SWI/SNF complex subunit SWI3D (SWI3D) in Arabidopsis thaliana

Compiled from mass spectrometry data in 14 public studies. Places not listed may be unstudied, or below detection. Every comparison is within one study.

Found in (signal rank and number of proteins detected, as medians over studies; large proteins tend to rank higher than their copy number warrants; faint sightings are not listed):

* whole plant  #2900 of 10000 (1 study)
* seedling  #3100 of 5800 (3 studies, 560 to 3400)
* root  #3900 of 7800 (2 studies, 3600 to 4100)

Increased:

* Arabidopsis thaliana Col-0 plants | nitrogen starvation vs control with nitrogen | 7.5× (n=4)
* Arabidopsis thaliana plants | nitrogen starvation vs control with nitrogen, in atg5 knockout | quantified only in atg5 N starvation (n=4)

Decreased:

* seeds of Arabidopsis thaliana accession Cvi-0 vs seeds of Arabidopsis thaliana accession Col-0 | Cvi-0 vs Col-0, imbibed seeds, monosomal fraction | 4.2× (n=3)
* Arabidopsis thaliana plants | nitrogen starvation vs control with nitrogen, in atg8 nine-gene mutant | 2.2× (n=4)

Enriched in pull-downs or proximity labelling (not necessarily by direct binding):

* streptavidin pull-downs from 5-day-old Arabidopsis thaliana seedlings | nuclear TurboID-YFP-NLS vs wild type, both with 50 µM biotin for 3 h | quantified only in nuclear TbID 3 h (n=3)
* streptavidin pull-downs from biotin-treated 7-day-old Arabidopsis thaliana seedlings | GBPL3-TurboID-3HA pull-down vs wild-type control pull-down | quantified only in GBPL3 bait (n=2)
* anti-GFP pull-downs from three-week-old Arabidopsis thaliana plants | SWP73B-YFP pull-down vs YFP-only control | 2100× (n=6)
* anti-GFP pull-downs from three-week-old Arabidopsis thaliana plants | SWI3D-YFP pull-down vs YFP-only control | 1100000× (n=3)
* streptavidin pull-downs from Arabidopsis thaliana seedlings expressing RGA-TurboID vs streptavidin pull-downs from Arabidopsis thaliana seedlings expressing GFP-TurboID | RGA-TurboID pull-down vs GFP-TurboID control | 2.3× (n=3)
* biotin-labelled streptavidin pull-downs from transgenic Arabidopsis thaliana seedlings expressing nuclear TurboID-YFP | histone H2B-TurboID pull-down vs nuclear TurboID-YFP control | 9.2× (n=3)
* GFP-trap pull-downs from nuclei of Arabidopsis thaliana shoot tissue | CHR4 pull-down vs YFP alone | 30× (n=3)